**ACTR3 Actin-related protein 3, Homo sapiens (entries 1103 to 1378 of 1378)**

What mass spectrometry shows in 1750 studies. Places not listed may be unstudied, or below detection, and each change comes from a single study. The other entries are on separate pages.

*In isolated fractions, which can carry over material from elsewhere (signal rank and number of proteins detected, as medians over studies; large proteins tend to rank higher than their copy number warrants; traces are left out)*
- fibroblasts, nucleus (Homo sapiens with Murine respirovirus)  no. 710 of 6600 (1 study)
- T24 cells, extracellular matrix  no. 260 of 880 (1 study)
- HT-29 cells, culture medium  no. 410 of 2200 (1 study)
- naive pluripotent stem cells, chromatin  no. 660 of 5600 (1 study)
- HCC4018 cells, culture medium  no. 340 of 1500 (1 study)
- U2OS cells, chromatin  no. 530 of 3600 (2 studies, 430 to 630)
- virions (Zaire ebolavirus with Homo sapiens)  no. 510 of 3300 (1 study)
- SK-OV-3 cells, extracellular vesicles  no. 300 of 1200 (1 study)
- iPSC-derived cardiomyocytes, culture medium  no. 350 of 1500 (1 study)
- HEK293 cells, chromatin  no. 600 of 4500 (1 study)
- ARPE-19 cells, extracellular vesicles  no. 370 of 1700 (1 study)
- apoptotic bodies, extracellular vesicles  no. 420 of 2200 (1 study)
- BxPC-3 cells, extracellular vesicles (Homo sapiens with Rattus norvegicus)  no. 280 of 960 (1 study)
- neuroblastoma xenograft, plasma membrane  no. 580 of 4300 (1 study)
- HEK293 cells, culture medium  no. 460 of 2500 (1 study)
- aorta, anion exchange early peak  no. 310 of 1200 (1 study)
- kidney organoids, extracellular matrix  no. 540 of 3500 (1 study)
- U2OS cells, mitochondrial membranes  no. 550 of 3600 (1 study)
- bone marrow mesenchymal stromal cells, culture medium  no. 400 of 1900 (1 study)
- HEK293F cells, cytoplasm  no. 700 of 5700 (1 study)
- cardiac progenitor cells, extracellular vesicles  no. 300 of 1100 (1 study)
- LoVo cells, culture medium  no. 430 of 2100 (1 study)
- REH cells, nucleus  no. 350 of 1400 (1 study)
- brain, extracellular matrix  no. 340 of 1200 (1 study)
- LAPC-4 cells, extracellular vesicles  no. 730 of 5600 (1 study)
- iPSC-derived astrocytes, culture medium  no. 550 of 3100 (1 study)
- metastatic melanoma tissue, extracellular vesicles  no. 760 of 6000 (1 study)
- PC-3 cells, extracellular vesicles  no. 590 of 3600 (1 study)
- NCI-H358 cells in decellularized lung scaffold, extracellular matrix extract (Homo sapiens with Rattus norvegicus)  no. 540 of 3000 (1 study)
- NCI-H2081 cells, culture medium  no. 380 of 1400 (1 study)
- COLO 205 cells, culture medium  no. 470 of 2200 (1 study)
- HepG2 cells, mitochondria  no. 410 of 1700 (1 study)
- fetal cortex cerebroids, soluble ECM fraction  no. 540 of 2800 (1 study)
- HEK293T cells, lysosomes  no. 540 of 2700 (1 study)
- stomach, ultrafiltrate below 10 kDa  no. 430 of 1700 (1 study)
- brain microvascular endothelial cells, extracellular vesicles (Homo sapiens with Escherichia coli)  no. 360 of 1200 (1 study)
- kidney organoids, cellular fraction  no. 670 of 4100 (1 study)
- cerebral organoids, extracellular vesicles  no. 370 of 1300 (1 study)
- lung, insoluble fraction  no. 390 of 1400 (1 study)
- HAP1 cells, nucleus  no. 480 of 2100 (1 study)
- umbilical vein endothelial cells, mitochondria (Homo sapiens with Acinetobacter baumannii)  no. 530 of 2600 (1 study)
- induced pluripotent stem cells, culture medium  no. 420 of 1600 (1 study)
- MIA PaCa-2 cells, membranes  no. 510 of 2300 (1 study)
- HEK293F cells, nucleus  no. 770 of 5100 (1 study)
- HCT116 cells, nucleus  no. 640 of 3500 (3 studies, 490 to 660)
- HCT116 cells, extracellular vesicles  no. 460 of 1800 (1 study)
- IMR-90 cells, soluble fraction  no. 910 of 7100 (1 study)
- H2228 cells, culture medium  no. 400 of 1300 (1 study)
- MRC-5 cells, membranes  no. 590 of 2800 (1 study)
- kidney tubulointerstitium, cellular fraction  no. 500 of 2000 (1 study)
- angular gyrus, sarkosyl-insoluble fraction  no. 970 of 7500 (1 study)
- KBM-7 cells, chromatin  no. 640 of 3200 (1 study)
- SH-SY5Y cells, plasma membrane  no. 780 of 4600 (1 study)
- K562 cells, NP-40-soluble fraction  no. 840 of 5400 (1 study)
- K562 cells, extracellular vesicles  no. 480 of 1700 (2 studies, 320 to 640)
- brain, extracellular vesicles  no. 570 of 2400 (2 studies, 410 to 730)
- U2OS cells, mitochondria-enriched membranes  no. 730 of 3900 (1 study)
- HEK293T cells, FUS droplets  no. 570 of 2400 (1 study)
- HEK293 cells, mitochondria  no. 840 of 5200 (4 studies, 650 to 1700)
- WI-26 fibroblasts, culture medium  no. 520 of 2000 (1 study)
- NGP cells, plasma membrane  no. 880 of 5500 (1 study)
- brain white matter, myelin  no. 810 of 4600 (1 study)
- NCCIT cells, membranes  no. 700 of 3400 (1 study)
- myoblasts, membranes  no. 660 of 3000 (1 study)
- NCI-H358 tumoroids, extracellular matrix extract  no. 610 of 2500 (1 study)
- HD-MB03 cells, nucleus  no. 570 of 2200 (1 study)
- HEK293T cells, microsomes  no. 990 of 6400 (1 study)
- SH-SY5Y cells, extracellular neuromelanin-like granules  no. 540 of 1900 (1 study)
- HEK293T cells, extracellular vesicles  no. 580 of 2100 (3 studies, 540 to 610)
- retinal pigment epithelium, mitochondria-enriched fraction  no. 830 of 4100 (1 study)
- HEK293 cells, cytosol  no. 760 of 3500 (1 study)
- Expi293F cells, extracellular vesicles  no. 700 of 2900 (1 study)
- spinal cord, synaptoneurosomes  no. 1000 of 5500 (1 study)
- U2OS cells, microtubule-enriched residue  no. 720 of 2800 (1 study)
- SK-N-AS cells, plasma membrane  no. 890 of 4400 (1 study)
- BLaER1 cells, chromatin  no. 940 of 4800 (1 study)
- ARPE-19 cells, late endosomes  no. 670 of 2400 (1 study)
- fibroblasts, mitochondria  no. 670 of 2300 (1 study)
- SK-N-BE(2)-C cells, plasma membrane  no. 970 of 4900 (1 study)
- H1299 cells, nuclear inclusions  no. 810 of 3300 (1 study)
- T128 cells, cell surface  no. 750 of 2800 (1 study)
- retina, lysis buffer extract  no. 950 of 4400 (1 study)
- induced pluripotent stem cells, mitochondria-enriched membranes  no. 830 of 3300 (1 study)
- SH-SY5Y cells, mitochondria  no. 800 of 3000 (1 study)
- HEK293F cells, microsomes  no. 910 of 3500 (1 study)
- HEK293 cells, Sarkosyl-soluble fraction  no. 910 of 3300 (1 study)
- IMR-5 cells, plasma membrane  no. 1100 of 4500 (1 study)
- liver, microsomes  no. 990 of 3800 (1 study)
- HEK293 cells, nucleoplasm  no. 1000 of 4000 (1 study)
- retina, RIPA buffer extract  no. 1100 of 4600 (1 study)
- SU-DHL-5 cells, chromatin  no. 990 of 3400 (1 study)
- RPE1 cells, chromatin  no. 1200 of 4600 (1 study)
- Huh7 cells, cytoplasm  no. 1500 of 5700 (1 study)

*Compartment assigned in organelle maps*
- cytoplasm  MRC-5 cells, fibroblasts
- actin cytoskeleton  U2OS cells, HEK293 cells

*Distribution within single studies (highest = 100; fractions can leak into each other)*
- hCMEC/D3 cells plasma membrane 100, HBMEC/ciB cells plasma membrane 71, hCMEC/D3 cells crude membranes 59, HBMEC/ciB cells crude membranes 49
- Kupffer cells 100, hepatic stellate cells 67, liver sinusoidal endothelial cells 44, hepatocytes 22
- foreskin fibroblasts 100, embryoid bodies 48, induced pluripotent stem cells 41
- HT-29 cells 100, RKO cells 70, induced pluripotent stem cells 52
- foreskin fibroblasts 100, embryoid bodies 55, embryonic stem cells 53
- foreskin fibroblasts 100, embryoid bodies 69, embryonic stem cells 54
- EBV B lymphoblastoid cells cell surface 100, TOM-1 cells cell surface 69, KOPN-8 cells cell surface 48, SEM cells cell surface 43, down to BV-173 cells cell surface 17
- epidermis 100, stratum corneum 64, dermis 21, subcutis 18
- MM1 cells 100, Mono-Mac-6 cells 95, THP-1 cells 89, SD-1 cells 82, down to UT-7 cells 37
- RPMI-7951 cells 100, SH-4 cells 83, G-361 cells 82, SK-MEL-1 cells 74, down to A375 cells 46
- TALL-104 cells 100, COG-LL-394h cells 57, COG-LL-356h cells 54, CCRF-SB cells 50, down to HPB-ALL cells 18
- AsPC-1 cells 100, Hs 766T cells 77, MIA PaCa-2 cells 47, PL45 cells 44
- foreskin fibroblasts 100, 2102Ep cells 40, embryonic stem cells 36
- HUVEC 100, iPSC-derived endothelial cells 100, induced pluripotent stem cells 31
- fractions of trophectoderm stem cells: extracellular vesicles 100, whole 69, nanovesicles 21
- Jurkat cells 100, CAL-33 cells 81, SK-N-AS cells 76, HEK293T cells 46
- RPE1 cells 100, U2OS cells 48, HCT116 cells 40, HEK293T cells 31
- SNU-387 cells 100, SNU-182 cells 66, Hep3B cells 47, PH5CH hepatocytes 42, down to HLF cells 30
- SK-MEL-147 cells 100, NCI-H2030 cells 86, MCF7 cells 84, LPS141 cells 80, down to K562 cells 32
- AsPC-1 cells 100, Panc 10.05 cells 99, MIA PaCa-2 cells 94, SW1990 cells 88, down to PANC-1 cells 45
- SNU-387 cells 100, SNU-182 cells 66, Hep3B cells 47, PH5CH-LTm cells 46, down to HLF cells 30
- KURAMOCHI cells 100, SK-OV-3 cells 81, ES-2 cells 62, CaOV3 cells 62, down to A2780 cells 38
- gastric tumor tissue immune cells 100, gastric tumor stroma 49, gastric tumor tissue 44
- NOMO-1 cells 100, MOLM-16 cells 81, K562 cells 42
- fractions of HEK293T cells: whole 100, microsomes 82, REEP5-positive ER membrane vesicles 38
- fractions of MDA-MB-231 cells: large extracellular vesicles 100, blebbisomes 69, motile vesicles 64, small extracellular vesicles 45

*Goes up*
- human 22Rv1 prostate cancer cells; PeS-9 (4 µM, 48 h) vs DMSO vehicle: 1.6-fold (n=3)
- ascending colon biopsies from pediatric patients; Crohn's disease affected area vs control: 1.6-fold (n=32)
- blood plasma fractions of elderly patients after depletion of abundant proteins; activated platelet-rich plasma vs platelet-poor plasma: 9.8-fold (n=32)
- serum of patients undergoing elective major surgery; end of surgery vs before surgery: 1.6-fold (n=20)
- surgically resected breast tissue from patients with triple-negative breast cancer; triple-negative breast tumor vs matched adjacent non-tumor tissue: 1.7-fold (n=9)
- human Calu-3 cells; SARS-CoV-2 infection (24 h) vs mock: 1.4-fold (n=3)
- engineered cardiac microtissues from human embryonic stem cell-derived cardiomyocytes and fibroblasts; hESC-macrophage engraftment vs no macrophages, day 3: 1.7-fold (n=7)
- human cerebral organoids derived from stem cells; day 70 vs day 0 of differentiation: 1.6-fold (n=4)
- human cerebral organoids derived from stem cells; day 120 vs day 0 of differentiation: 1.7-fold (n=4)
- conditioned basal media from primary human coronary artery smooth muscle cells; wild-type anastellin (30 µM, 24 h) vs untreated: 1.6-fold (n=3)
- 10-week cortical organoids differentiated from human induced pluripotent stem cells vs human induced pluripotent stem cells (UCLiOO017-A-1 line); cortical organoids (IDMA medium) vs undifferentiated iPSCs: 1.9-fold (n=3)
- 10-week cortical organoids differentiated from human induced pluripotent stem cells vs human induced pluripotent stem cells (UCLiOO017-A-1 line); cortical organoids (BrainPhys medium) vs undifferentiated iPSCs: 2.1-fold (n=3)
- conditioned medium of human H1299 leader subpopulation cells vs conditioned medium of human H1299 follower subpopulation cells; leader vs follower subpopulation: 1.7-fold (n=4)
- secreted proteins in serum-free culture supernatant of primary human dermal fibroblasts; P2 + P5 peptides vs untreated: quantified only in P2+P5 peptides (n=3)
- nuclear fraction of primary human foreskin fibroblasts; HSV-1 RF (3 h) vs mock: 1.7-fold (n=3)
- human HCC827 lung adenocarcinoma cells; gefitinib-resistant HCC827/GR vs parental HCC827: 1.6-fold (n=3)
- human HEK293T cells; MG132 vs DMSO in cysteine-free medium: 1.8-fold (n=4)
- human induced pluripotent stem cells undergoing hepatogenic differentiation; day 12 of HC3X differentiation vs day 0 undifferentiated: 1.6-fold (n=4)
- human HL-60 cells; ATRA (10 µM, 72 h) vs no ATRA, wild type: 1.6-fold (n=2)
- human imBMEP-A immortalized bone marrow erythroid progenitor cells; day 7 vs day 0 of differentiation: 1.9-fold (n=8)
- H9 human embryonic stem cells differentiating into induced neurons by NGN2 induction; day 1 vs day 0 of neuronal differentiation: 1.3-fold (n=2)
- H9 human embryonic stem cells differentiating into induced neurons by NGN2 induction; day 2 vs day 0 of neuronal differentiation: 1.3-fold (n=2)
- H9 human embryonic stem cells differentiating into induced neurons by NGN2 induction; day 8 vs day 0 of neuronal differentiation: 1.8-fold (n=2)
- H9 human embryonic stem cells differentiating into induced neurons by NGN2 induction; day 10 vs day 0 of neuronal differentiation: 2-fold (n=2)
- H9 human embryonic stem cells differentiating into induced neurons by NGN2 induction; day 12 vs day 0 of neuronal differentiation: 2-fold (n=2)
- human iPSC-derived NGN2-induced glial-free excitatory neurons (igNeurons) differentiated from iPSCs; 9 days of differentiation vs undifferentiated iPSCs: 2.1-fold (n=3)
- human iPSC-derived NGN2-induced glial-free excitatory neurons (igNeurons) differentiated from iPSCs; day 40 neurons vs undifferentiated iPSCs: 2.2-fold (n=3)
- human iPSC-derived cells carrying doxycycline-inducible NGN2, cultured feeder-free; day 14 of neuronal induction vs undifferentiated iPSCs: 1.5-fold (n=3)
- human iPSC-derived cardiomyocytes; day 60 vs day 5 of maturation, wild type: 1.7-fold (n=3)
- human iPSC-derived endothelial cells vs human induced pluripotent stem cells; iPSC-derived endothelial cells (day 21) vs undifferentiated iPSCs: 3-fold (n=3)
- human induced pluripotent stem cells differentiated into keratinocytes in culture; day 17 of differentiation vs day 0: 2.6-fold (n=5)
- human KOLF2.1J iPSCs differentiated into neurons in culture; day 10 of neuronal differentiation vs undifferentiated iPSCs: 2-fold (n=5)
- human KOLF2.1J iPSCs differentiated into neurons in culture; day 14 of neuronal differentiation vs undifferentiated iPSCs: 2.2-fold (n=5)
- human KOLF2.1J iPSCs differentiated into neurons in culture; day 21 of neuronal differentiation vs undifferentiated iPSCs: 2.1-fold (n=5)
- human KOLF2.1J iPSCs differentiated into neurons in culture; day 28 of neuronal differentiation vs undifferentiated iPSCs: 2.1-fold (n=5)
- human Ff-I01 iPSCs differentiated into hepatocyte-like cells in 2D culture; day 7 of differentiation vs day 0 iPSCs: 1.3-fold (n=3)
- human Ff-I01 iPSCs differentiated into hepatocyte-like cells in 2D culture; day 13 of differentiation vs day 0 iPSCs: 1.4-fold (n=3)
- human Ff-I01 iPSCs differentiated into hepatocyte-like cells in 2D culture; day 17 of differentiation vs day 0 iPSCs: 2.2-fold (n=2)
- human Ff-I01 iPSCs differentiated into hepatocyte-like cells in 2D culture; day 21 of differentiation vs day 0 iPSCs: 1.7-fold (n=3)
- human jejunal enteroids derived from adult stem cells; apical-out suspension culture vs Matrigel culture, both in differentiation medium for 6 days: 1.8-fold (n=4)
- kidney organoids differentiated from human induced pluripotent stem cells; day 34 vs day 22 of differentiation: 1.5-fold (n=3)
- formalin-fixed paraffin-embedded liver tissue from patients with hepatocellular carcinoma; lymphocyte-rich hepatocellular carcinoma vs adjacent normal tissue: 1.6-fold (n=13)
- RIPA-soluble protein fraction of human liver tissue; severe alcohol-related hepatitis vs healthy liver: 1.7-fold (n=11)
- RIPA-insoluble protein fraction of human liver tissue; severe alcohol-related hepatitis vs healthy liver: 1.9-fold (n=11)
- human LUHMES cells differentiated towards neurons in culture; day 15 of differentiation vs day 0, wild type: 2.7-fold (n=3)
- membrane proteins from human lung adenocarcinoma cell lines; CL1-5 cell line vs CL1-0 cell line: 1.7-fold (n=3)
- human MCF10A cells; TGF-β1 (10 days) vs untreated: 1.4-fold (n=2)
- human MDA-MB-231 breast cancer cells; palbociclib (7 days) vs DMSO, in serum-containing medium: 1.4-fold (n=2)
- human MDA-MB-231 breast cancer cells; palbociclib (7 days) vs DMSO, serum-free medium for the last 24 h: 1.4-fold (n=3)
- serum-free culture medium of human MDA-MB-231 breast cancer cells; palbociclib (7 days) vs DMSO: 1.7-fold (n=3)
- iPSC-derived neural stem cells from human donors; 3D neurosphere culture vs 2D monolayer culture: 1.3-fold (n=5)
- formalin-fixed paraffin-embedded pancreas tissue from people; pancreatic ductal adenocarcinoma vs normal: 2.5-fold (n=9)
- skin biopsies of human volunteers and psoriasis patients; psoriatic lesional skin vs healthy skin: 2.2-fold (n=5)
- full-thickness skin biopsies from leg wounds of healthy older adults; 7 days after wounding vs 1 day after wounding: 1.5-fold (n=14)
- sonicate fluid from arthroplasty components removed at revision surgery from people; periprosthetic joint infection vs non-infectious arthroplasty failure: 1.5-fold (n=24)
- postoperative abdominal drain fluid from patients after pancreatic surgery; postoperative leakage vs no leakage, day 3 after surgery: 1.9-fold (n=14)
- urine of people in living kidney transplantation; recipients 4 weeks after transplantation vs donors before transplantation: 1.7-fold (n=23)

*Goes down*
- human A1847 ovarian cancer cells; dBET6-resistant vs parental: 1.7-fold (n=4)
- human A1847 ovarian cancer cells; thalidomide-degrader-resistant vs parental: 1.7-fold (n=4)
- primary human brain astrocytes cultured from healthy cortical tissue; HIV-1 and SARS-CoV-2 co-infection vs mock: 1.5-fold (n=3)
- primary B cells isolated from human peripheral blood and cultured; EBV infection (2 days) vs uninfected: 1.5-fold (n=3)
- primary B cells isolated from human peripheral blood and cultured; EBV infection (4 days) vs uninfected: 1.8-fold (n=3)
- primary B cells isolated from human peripheral blood and cultured; EBV infection (7 days) vs uninfected: 1.7-fold (n=3)
- primary B cells isolated from human peripheral blood and cultured; EBV infection (14 days) vs uninfected: 1.7-fold (n=3)
- primary B cells isolated from human peripheral blood and cultured; EBV infection (28 days) vs uninfected: 1.9-fold (n=3)
- sorted CD14++CD16- classical blood monocytes of adults; ARDS vs healthy control: 1.6-fold (n=4)
- large extracellular vesicles isolated from blood plasma of healthy adults; 7 days storage vs immediate processing, citrate tube: 2.3-fold (n=3)
- human bone marrow-derived mesenchymal stromal cells expanded in culture; adipogenic differentiation (14 days) vs undifferentiated: 1.7-fold (n=5)
- human C3A hepatocellular carcinoma cells; 3D culture vs 2D culture: 1.6-fold (n=3)
- adipocytes differentiated in culture from stromal vascular fraction cells of human subcutaneous adipose tissue; rosiglitazone vs solvent control: 1.5-fold (n=7)
- human HFF-1 foreskin fibroblasts; HCMV infection (72 h) vs mock, in wild-type cells: 1.5-fold (n=4)
- human HFF-1 foreskin fibroblasts; HCMV infection (72 h) vs mock, in ZAP knockout cells: 1.5-fold (n=4)
- polysomes isolated from human Huh7 cells; poliovirus (3 h) vs mock: 5.8-fold (n=3)
- polysomes isolated from human Huh7 cells; poliovirus (4 h) vs mock: 23-fold (n=3)
- human induced pluripotent stem cells 201B7 vs human dermal fibroblasts HDF1388 in culture; iPSC 201B7 vs parental dermal fibroblasts: 2.7-fold (n=3)
- human K029A melanoma cells; chronic BRAF-inhibitor resistant vs parental, both DMSO-treated: 1.4-fold (n=3)
- lysosomes isolated by Lyso-IP from human K562 CRISPRi cells (total lysosomal extract); ATP6V1E1 knockdown vs non-targeting control: 1.5-fold (n=3)
- immortalized human KM155C25 skeletal muscle satellite cells; differentiation day 3 (72 h) vs proliferating myoblasts (day -1): 1.5-fold (n=3)
- immortalized human KM155C25 skeletal muscle satellite cells; differentiation day 4 (96 h) vs proliferating myoblasts (day -1): 1.5-fold (n=3)
- human LNCaP prostate cancer cells vs human RWPE-1 benign prostate epithelial cells; LNCaP prostate cancer cells vs benign RWPE-1 cells, both in MEM: 1.5-fold (n=3)
- single human PC3 prostate cancer cells; cisplatin-induced drug-resistant cells vs parental: 1.7-fold (n=72)
- human erythrocytes isolated from peripheral blood vs human circulating reticulocytes isolated from peripheral blood; erythrocytes vs circulating reticulocytes: 4.8-fold (n=4)
- formalin-fixed paraffin-embedded soft tissue sarcoma tumours from patients; leiomyosarcoma vs undifferentiated pleomorphic sarcoma: 1.8-fold (n=10)
- formalin-fixed paraffin-embedded soft tissue sarcoma tumours from patients; synovial sarcoma vs undifferentiated pleomorphic sarcoma: 1.9-fold (n=8)
- in vitro stimulated primary human T cells; chronic vs acute stimulation at day 6: 1.7-fold (n=3)
- in vitro stimulated primary human T cells; chronic vs acute stimulation at day 8: 1.9-fold (n=3)
- culture supernatant of human THP-1 cells; TNF plus cycloheximide (24 h) vs before treatment: 2.1-fold (n=4)
- extracellular vesicles from human U266 multiple myeloma cells vs extracellular vesicles from human MM.1s multiple myeloma cells; U266 EVs vs MM.1s EVs: 2.1-fold (n=3)

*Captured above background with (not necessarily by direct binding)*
- anti-HA pull-downs from human A549 cells expressing HA-tagged viral proteins; HA-SARS-CoV-2 NSP3 macrodomain pull-down vs control pull-down: 3.5-fold (n=4)
- StcE E447D mucin pull-downs from human Capan-2 pancreatic cancer cell lysate vs human Capan-2 pancreatic cancer cell lysate; StcE E447D pull-down vs unenriched lysate: 50-fold (n=3)
- human cerebrospinal fluid peptides in the flow-through of mixed-mode anion exchange glycopeptide enrichment; nanoparticle set B enrichment vs no nanoparticles: 4-fold (n=2)
- anti-GFP pull-downs from human cultured cells; SNCA(DM)-EGFP-NLS pull-down vs EGFP-NLS alone: quantified only in SNCA-NLS (n=3)
- immunoprecipitates from DSP-crosslinked human HCT116 cells; anti-Protrudin immunoprecipitation vs no-antibody control: 2.8-fold (n=3)
- anti-FLAG pull-downs from human HCT116 cells; FLAG-BGRL pull-down vs empty vector: 2.5-fold (n=6)
- anti-GFP pull-downs from human HCT116 cells; UTP4-GFP pull-down vs control: 3.8-fold (n=3)
- streptavidin pull-downs of biotinylated proteins from human HEK293 cells expressing BioID2 fusions; nsp1-BioID2 pull-down vs BioID2-HA control pull-down: 7.8-fold (n=2)
- lysosome immunoprecipitations from human 293T cells expressing tagged TMEM192; TMEM192-3xHA vs TMEM192-2xFLAG IP, in TECPR2 mutant cells: 2.9-fold (n=4)
- immunoprecipitates from human HEK293T cells; anti-GFP vs anti-IgG pull-down, cells expressing GFP: 7.3-fold (n=3)
- Strep-Tactin pull-downs from human HEK293T cells; AKAP2 pull-down vs empty vector pull-down: 13-fold (n=3)
- anti-FLAG pull-downs from human HKE3 cells; FLAG-BGRL pull-down vs empty vector: 2.6-fold (n=8)
- photo-affinity probe pull-downs from human HL-60 cells; probe OXS008450 (5 uM) pull-down vs DMSO vehicle: quantified only in Probe (n=3)
- GFP-Trap pull-downs from human dermal microvascular endothelial HMEC cells; Coronin 1B-GFP pull-down vs GFP alone: 61-fold (n=4)
- anti-GFP pull-downs from hTERT-immortalized human umbilical vein endothelial cells; ArpC5-GFP pull-down vs GFP alone, not infected: quantified only in ArpC5, uninfected (n=3, technical repeats)
- anti-GFP pull-downs from hTERT-immortalized human umbilical vein endothelial cells; ArpC5-GFP pull-down vs GFP alone, infected with Neisseria meningitidis: quantified only in ArpC5, infected (n=3, technical repeats)
- anti-AAK1 immunoprecipitates from human hTERT RPE1 cells; anti-AAK1 IP from wild-type vs AAK1 knockout cells: 6.9-fold (n=4)
- StcE E447D mucin pull-downs from human K562 leukemia cell lysate vs human K562 leukemia cell lysate; StcE E447D pull-down vs unenriched lysate: 27-fold (n=3)
- streptavidin pull-downs of biotin-phenol labelled proteins from human MDA-MB-231 SRC Y530F cells expressing doxycycline-induced APEX2 fusions; APEX2-FLAG-cortactin vs APEX2-FLAG alone: 2.2-fold (n=3)
- anti-EVI1 immunoprecipitates from nuclear lysates of human MUTZ3 cells vs IgG control immunoprecipitates from nuclear lysates of human MUTZ3 cells; EVI1 IP vs IgG IP, in 4x PLASS control cells: quantified only in EVI1 IP PLASS (n=3)
- StcE E447D mucin pull-downs from human OVCAR-3 ovarian cancer cell lysate vs human OVCAR-3 ovarian cancer cell lysate; StcE E447D pull-down vs unenriched lysate: 31-fold (n=3)
- KMT2A-rearranged B-cell precursor acute lymphoblastic leukemia patient-derived xenograft cells isolated from spleens of NSG mice; surface biotinylation pull-down vs non-biotinylated control: 2.6-fold (n=11)
- StcE E447D mucin pull-downs from human SK-BR-3 breast cancer cell lysate vs human SK-BR-3 breast cancer cell lysate; StcE E447D pull-down vs unenriched lysate: 29-fold (n=3)
- pull-downs from human primary CD4+ T cells differentiated in culture into Th17 cells; anti-phospho-STAT3 (Y705) pull-down vs IgG control pull-down, scrambled siRNA: 13-fold (n=4)

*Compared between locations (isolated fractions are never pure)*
- Homo sapiens; embryonal carcinoma cells vs foreskin fibroblasts: 2.1-fold lower (n=3)
- Homo sapiens extracellular vesicles; adipocyte-fraction EVs vs stromal vascular fraction EVs: 3.8-fold lower (n=11)
- Homo sapiens ascites; EV-rich SEC fraction vs bulk protein SEC fraction: 10-fold higher (n=12)
- archival FFPE triple-negative breast cancer tissue, laser-microdissected cellular neighborhoods; immune-enriched vs tumor-enriched cellular neighborhood: 2.1-fold higher (n=4)
- Homo sapiens; cancer-associated fibroblasts vs cancer cell lines: 1.9-fold higher (n=3)
- Homo sapiens CD4+ T cells; nucleus vs cytosol, resting cells: 2.9-fold lower (n=3)
- Homo sapiens CD4+ T cells; membrane/organelle fraction vs cytosol, resting cells: 3.3-fold lower (n=3)
- Homo sapiens; artery vs adjacent parenchyma, non-demented control: 2.2-fold higher (n=4)
- Homo sapiens; embryonic stem cells vs foreskin fibroblasts: 2.7-fold lower (n=3)
- Homo sapiens; fibroblasts vs iPSCs: 2.5-fold higher (n=3)
- Homo sapiens; foreskin fibroblasts vs H9 embryonic stem cells: 1.9-fold higher (n=3)
- Homo sapiens; foreskin fibroblasts vs HS980 embryonic stem cells: 1.9-fold higher (n=3)
- Homo sapiens foreskin fibroblasts; nuclear vs cytoplasmic fraction, mock-infected: 3.1-fold higher (n=3)
- Homo sapiens hCMEC/D3 cells; plasma membrane vs crude membrane in hCMEC/D3 cells: 1.6-fold higher (n=3)
- Homo sapiens; hepatic stellate cells vs hepatocytes: 2.8-fold higher (n=3)
- Homo sapiens; HT-29 cells vs iPSCs: 1.9-fold higher (n=3)
- Homo sapiens; HUVECs vs iPSCs: 2.8-fold higher (n=3)
- Homo sapiens iPSC-derived cortical neurons; neurites vs somata, wild-type ZNF804A: 1.9-fold higher (n=5)
- extracellular vesicles from conditioned medium of human Jurkat cells; 30,000 g pellet vs 10,000 g pellet: 1.7-fold higher (n=3)
- extracellular vesicles from conditioned medium of human Jurkat cells; 100,000 g pellet vs 10,000 g pellet: 2.2-fold higher (n=3)
- Homo sapiens; KURAMOCHI vs OVSAHO cells: 2-fold higher (n=6)
- Homo sapiens; KURAMOCHI vs NIHOVCAR3 cells: 1.7-fold higher (n=6)
- Homo sapiens; KURAMOCHI vs CAOV3 cells: 1.6-fold higher (n=6)
- Homo sapiens; MCF-7 vs HEK293 cells: 1.7-fold higher (n=3)
- serum-free conditioned medium of human MRC5 lung fibroblasts; extracellular vesicle fraction vs soluble factor fraction: 3.6-fold lower (n=5)
- Homo sapiens; hSYN1::dTomato+ neurons vs SOX2::EGFP+ progenitors at day 60: 1.5-fold higher (n=3)
- Homo sapiens; hSYN1::dTomato+ neurons vs SOX2::EGFP+ progenitors at day 90: 1.3-fold higher (n=3)
- Homo sapiens; PC3 vs 22RV1 cells, both vehicle controls in full medium: 2.8-fold higher (n=2)
- Homo sapiens prefrontal cortex; large EVs vs small EVs, both from non-demented controls: 6.3-fold lower (n=3, technical repeats)
- Homo sapiens; RKO cells vs iPSCs: 1.3-fold higher (n=3)
- Homo sapiens cell surface; RS4;11 B-ALL cells vs EBV B lymphoblastoid cells: 2.8-fold lower (n=3)
- human SW480 colorectal cancer cells; small extracellular vesicles vs cell lysate: 5.2-fold higher (n=3)
- human SW480 colorectal cancer cells; large extracellular vesicles vs cell lysate: 7.5-fold higher (n=3)
- human SW480 colorectal cancer cells; small membrane-bound remnants vs cell lysate: 3.8-fold higher (n=3)
- human SW620 colorectal cancer cells; small extracellular vesicles vs cell lysate: 14-fold higher (n=3)
- human SW620 colorectal cancer cells; large extracellular vesicles vs cell lysate: 15-fold higher (n=3)
- human SW620 colorectal cancer cells; small membrane-bound remnants vs cell lysate: 4.6-fold higher (n=3)
- Homo sapiens trophectoderm stem cells; extracellular vesicles vs whole cell lysate: 1.6-fold higher (n=6)
- Homo sapiens; whole adipose tissue vs stromal vascular fraction: 1.8-fold lower (n=7)

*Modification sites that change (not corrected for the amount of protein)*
- S322 phosphorylation (P61158): human BT-474 cells; 10% serum (10 min) vs untreated: 4.6-fold lower (n=4)
- T326 phosphorylation (P61158): human cardiac myocytes (HCM) in culture; 10% serum (10 min) vs untreated: 56-fold lower (n=4)
- Y109 phosphotyrosine (P61158): washed blood platelets from healthy adult volunteers; CRP-XL (10 µg/ml, 5 min) vs resting: 2.1-fold lower (n=5)
- Y16 tyrosine phosphorylation (P61158): human TMD8 B-cell lymphoma cells expressing analog-sensitive CSK-T266G; 3-IB-PP1 (15 min) vs DMSO: 1.6-fold lower (n=2)